## Protein AF1q (Mllt11), Mus musculus [P97783]

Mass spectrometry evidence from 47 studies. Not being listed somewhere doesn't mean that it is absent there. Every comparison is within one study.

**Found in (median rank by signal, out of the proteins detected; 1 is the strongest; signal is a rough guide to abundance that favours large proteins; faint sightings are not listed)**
  neuroblastoma tumor [no. 2300 of 8200 (2 studies, 1700 to 2900)]
  embryonic cerebral cortex [no. 2100 of 6200 (2 studies, 890 to 3300)]
  cortical neurons (Mus musculus with West Nile virus) [no. 1900 of 4800 (1 study)]
  neocortex [no. 2000 of 5100 (1 study)]
  C2C12 myotubes [no. 2000 of 5300 (2 studies, 620 to 3500)]
  MIN6 cells [no. 3100 of 8300 (1 study)]
  sperm [no. 2200 of 4000 (2 studies, 1200 to 3100)]
  cerebellum [no. 2300 of 3600 (2 studies, 430 to 4100)]
  small cell lung cancer cells [no. 3100 of 5700 (1 study)]
  CD8+ T cells [no. 3700 of 7500 (2 studies, 3700 to 3800)]
  hippocampus [no. 3700 of 6500 (5 studies, 1300 to 4900)]
  primary myoblasts [no. 3500 of 6000 (1 study)]
  striatum [no. 3500 of 5500 (2 studies, 3100 to 4000)]
  embryonic fibroblasts [no. 4100 of 7300 (4 studies, 2600 to 5300)]
  embryo head [no. 4100 of 7400 (1 study)]
  cortical neurons [no. 3800 of 6000 (5 studies, 2000 to 5800)]
  cerebral cortex [no. 4300 of 7100 (2 studies, 3600 to 5000)]
  hippocampal neurons [no. 4800 of 8000 (1 study)]
  muscle stem cells [no. 4700 of 6900 (1 study)]
  spinal cord stem cell cultures [no. 5000 of 7700 (1 study)]
  Hepa 1-6 cells [no. 5000 of 7800 (1 study)]
  NIH-3T3 cells [no. 4700 of 6800 (1 study)]

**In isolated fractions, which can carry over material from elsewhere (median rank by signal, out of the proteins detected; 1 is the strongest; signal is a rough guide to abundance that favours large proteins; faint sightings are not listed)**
  brain, peptide fraction (molecular weight cut-off filtrate) [no. 75 of 630 (1 study)]
  cortical neuron soma, soma [no. 1300 of 5800 (1 study)]

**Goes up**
  TCR restimulation (4 h) vs unstimulated [cytotoxic CD8+ T cells (CTL) generated in culture from P14 TCR-transgenic mouse lymphocytes]: quantified only in TCR 4 h (n=3)
  CLPP siRNA vs control, both treated with 1.5 mM IMT for 48 h [mouse embryonic fibroblasts]: 1.5x (n=4)
  24 h of epiblast-like cell induction vs untreated [mouse embryonic stem cells (E14TG2a) differentiated towards epiblast-like cells]: 1.8x (n=4)
  48 h of epiblast-like cell induction vs untreated [mouse embryonic stem cells (E14TG2a) differentiated towards epiblast-like cells]: 3.7x (n=4)
  6-AN/Cys@ZIF-8 (24 h) vs untreated [mouse Hepa1-6 hepatoma cells]: 1.7x (n=4)
  LPS (24 h) vs untreated, in Kdm5b knockout cells [immortalized adult-derived mouse microglial (IMG) cells]: quantified only in KO LPS (n=3)
  Mycobacterium tuberculosis infection (MOI 5, 24 h) vs uninfected [J774.2 mouse macrophage cells]: 1.5x (n=3)
  CpG vs mock [MutuDC dendritic cell line from mouse]: 1.9x (n=3)

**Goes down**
  4 weeks vs 1 week of age [brain of C57BL/6J mice]: 2.1x (n=9)
  NMDA-induced chemical LTD vs untreated [primary cortical neurons cultured from E16.5 C57BL/6 mouse embryos]: 2.2x (n=4)
  cyclopiazonic acid (36 h) vs untreated [cranial motor neurons induced from mouse embryonic stem cells]: 1.5x (n=2)

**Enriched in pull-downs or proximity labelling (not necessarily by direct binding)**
  APEX2-CDK3 proximity labeling vs control AAV [biotin-phenol proximity-labeled streptavidin pull-downs from AAV-infected primary mouse cortical neurons]: quantified only in APEX2-CDK3 (n=3)
  TUBA4A pull-down vs GFP alone [affinity pull-downs from cultured mouse cells]: quantified only in TUBA4A bait (n=8)